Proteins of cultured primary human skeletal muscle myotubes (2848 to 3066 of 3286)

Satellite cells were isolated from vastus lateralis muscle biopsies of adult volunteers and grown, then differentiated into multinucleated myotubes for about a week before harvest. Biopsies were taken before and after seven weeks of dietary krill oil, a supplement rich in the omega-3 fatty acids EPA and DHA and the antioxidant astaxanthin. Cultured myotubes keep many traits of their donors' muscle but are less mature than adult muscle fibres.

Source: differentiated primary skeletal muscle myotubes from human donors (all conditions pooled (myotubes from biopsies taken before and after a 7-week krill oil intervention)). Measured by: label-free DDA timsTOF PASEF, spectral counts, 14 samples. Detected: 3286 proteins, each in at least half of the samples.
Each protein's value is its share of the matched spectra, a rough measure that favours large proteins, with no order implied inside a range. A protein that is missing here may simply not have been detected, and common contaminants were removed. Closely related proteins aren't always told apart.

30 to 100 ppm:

| gene | accession |
| --- | --- |
| ABCB7 | O75027 |
| ABHD11 | Q8NFV4 |
| ABHD12 | Q8N2K0 |
| ABI3BP | Q7Z7G0 |
| ABR | Q12979 |
| ADH1C | P00326 |
| ANKRD28 | O15084 |
| ANP32B | Q92688 |
| ANTXR2 | P58335 |
| ARHGAP18 | Q8N392 |
| ARHGAP24 | Q8N264 |
| ARHGEF6 | Q15052 |
| ARL2 | P36404 |
| ARMC8 | Q8IUR7 |
| ARSB | P15848 |
| ASCC1 | Q8N9N2 |
| ATAD1 | Q8NBU5 |
| B4GALT1 | P15291 |
| BAK1 | Q16611 |
| BPGM | P07738 |
| C2CD2 | Q9Y426 |
| CASP8 | Q14790 |
| CD99L2 | Q8TCZ2 |
| CDC42BPA | Q5VT25 |
| CDC42EP2 | O14613 |
| CDK4 | P11802 |
| CFAP20 | Q9Y6A4 |
| CHERP | Q8IWX8 |
| CLASP2 | O75122 |
| CLEC16A | Q2KHT3 |
| CLEC3B | P05452 |
| CLMP | Q9H6B4 |
| CLNS1A | P54105 |
| COG1 | Q8WTW3 |
| COL16A1 | Q07092 |
| COQ5 | Q5HYK3 |
| CREG1 | O75629 |
| CRYL1 | Q9Y2S2 |
| CSNK1D | P48730 |
| CUL7 | Q14999 |
| CUTC | Q9NTM9 |
| CWC27 | Q6UX04 |
| DCBLD2 | Q96PD2 |
| DDX23 | Q9BUQ8 |
| DDX50 | Q9BQ39 |
| DDX54 | Q8TDD1 |
| DHCR24 | Q15392 |
| DIAPH2 | O60879 |
| DNAJC7 | Q99615 |
| DNPH1 | O43598 |
| DOCK10 | Q96BY6 |
| DPYSL4 | O14531 |
| DTNA | Q9Y4J8 |
| ECE1 | P42892 |
| EEFSEC | P57772 |
| EFEMP2 | O95967 |
| EFNB1 | P98172 |
| EHBP1L1 | Q8N3D4 |
| EHD3 | Q9NZN3 |
| EIF4EBP1 | Q13541 |
| EIF4G3 | O43432 |
| ELAC2 | Q9BQ52 |
| EMC7 | Q9NPA0 |
| EML1 | O00423 |
| EMP3 | P54852 |
| EPG5 | Q9HCE0 |
| EXOSC9 | Q06265 |
| FXN | Q16595 |
| GALC | P54803 |
| GATAD2B | Q8WXI9 |
| GDE1 | Q9NZC3 |
| GON7 | Q9BXV9 |
| GOSR2 | O14653 |
| GPR176 | Q14439 |
| H2AZ1 | P0C0S5 |
| HAGH | Q16775 |
| HDDC3 | Q8N4P3 |
| HEXIM1 | O94992 |
| IFI35 | P80217 |
| IFIT1 | P09914 |
| IKBKB | O14920 |
| ILKAP | Q9H0C8 |
| IRAK4 | Q9NWZ3 |
| IRF2BPL | Q9H1B7 |
| IRF3 | Q14653 |
| ITGBL1 | O95965 |
| ITPR1 | Q14643 |
| ITPRID2 | P28290 |
| KANK1 | Q14678 |
| LARP7 | Q4G0J3 |
| LBR | Q14739 |
| LHPP | Q9H008 |
| LRBA | P50851 |
| LRRN4CL | Q8ND94 |
| LRSAM1 | Q6UWE0 |
| LSM3 | P62310 |
| LSM4 | Q9Y4Z0 |
| LSM7 | Q9UK45 |
| LUM | P51884 |
| MACROD1 | Q9BQ69 |
| MAN1B1 | Q9UKM7 |
| MANBA | O00462 |
| MAPRE2 | Q15555 |
| MFF | Q9GZY8 |
| MINPP1 | Q9UNW1 |
| MMP24OS | A0A0U1RRL7 |
| MOCS2 | O96007 |
| MPC2 | O95563 |
| MPHOSPH10 | O00566 |
| MRGPRF | Q96AM1 |
| MRPL38 | Q96DV4 |
| MRPS14 | O60783 |
| MRPS35 | P82673 |
| MXRA7 | P84157 |
| MYBPH | Q13203 |
| MYL6B | P14649 |
| NAPRT | Q6XQN6 |
| NASP | P49321 |
| NAT1 | P18440 |
| NCBP2 | P52298 |
| NDUFA13 | Q9P0J0 |
| NEDD1 | Q8NHV4 |
| NFU1 | Q9UMS0 |
| NMI | Q13287 |
| NMT2 | O60551 |
| NOL3 | O60936 |
| NUCKS1 | Q9H1E3 |
| NUP107 | P57740 |
| NUP43 | Q8NFH3 |
| OSBPL9 | Q96SU4 |
| OTUD4 | Q01804 |
| OXR1 | Q8N573 |
| P3H4 | Q92791 |
| PARP14 | Q460N5 |
| PARP9 | Q8IXQ6 |
| PARS2 | Q7L3T8 |
| PCNP | Q8WW12 |
| PDE4DIP | Q5VU43 |
| PES1 | O00541 |
| PEX5 | P50542 |
| PGAM5 | Q96HS1 |
| PIP5K1A | Q99755 |
| PKD2 | Q13563 |
| PLCD3 | Q8N3E9 |
| PLD1 | Q13393 |
| POLR2I | P36954 |
| PPCS | Q9HAB8 |
| PPOX | P50336 |
| PPP4C | P60510 |
| PPP4R1 | Q8TF05 |
| PRP4K | Q13523 |
| PSIP1 | O75475 |
| PSPH | P78330 |
| PTER | Q96BW5 |
| PTGR3 | Q8N4Q0 |
| PTGS1 | P23219 |
| PTRHD1 | Q6GMV3 |
| PUM1 | Q14671 |
| QRICH1 | Q2TAL8 |
| RAB31 | Q13636 |
| RABGAP1L | Q5R372 |
| RABGGTB | P53611 |
| RAP1A | P62834 |
| RASA2 | Q15283 |
| RDH5 | Q92781 |
| RMC1 | Q96DM3 |
| RNLS | Q5VYX0 |
| RPAP3 | Q9H6T3 |
| RPE | Q96AT9 |
| RPL36 | Q9Y3U8 |
| RWDD1 | Q9H446 |
| SAFB2 | Q14151 |
| SAP18 | O00422 |
| SGTB | Q96EQ0 |
| SKP1 | P63208 |
| SNCG | O76070 |
| SNRPA | P09012 |
| SNX3 | O60493 |
| SNX4 | O95219 |
| SON | P18583 |
| SP100 | P23497 |
| SPATA20 | Q8TB22 |
| SPRYD4 | Q8WW59 |
| SRC | P12931 |
| SRGAP2 | O75044 |
| SSH1 | Q8WYL5 |
| STAG1 | Q8WVM7 |
| STAMBP | O95630 |
| STRN4 | Q9NRL3 |
| STX16 | O14662 |
| STXBP2 | Q15833 |
| SUMF1 | Q8NBK3 |
| SUN1 | O94901 |
| TAOK1 | Q7L7X3 |
| TARS2 | Q9BW92 |
| TBC1D9B | Q66K14 |
| TCERG1 | O14776 |
| THNSL1 | Q8IYQ7 |
| TIMM10B | Q9Y5J6 |
| TMED3 | Q9Y3Q3 |
| TNNI1 | P19237 |
| TPMT | P51580 |
| TRAPPC12 | Q8WVT3 |
| TRIM38 | O00635 |
| TRIP4 | Q15650 |
| TTC39B | Q5VTQ0 |
| TXNDC9 | O14530 |
| UAP1L1 | Q3KQV9 |
| UBXN7 | O94888 |
| UGGT2 | Q9NYU1 |
| UNC93B1 | Q9H1C4 |
| URI1 | O94763 |
| UTP18 | Q9Y5J1 |
| VPS25 | Q9BRG1 |
| VPS41 | P49754 |
| VPS8 | Q8N3P4 |
| WDR18 | Q9BV38 |
| WDR74 | Q6RFH5 |
| ZNRD2 | O60232 |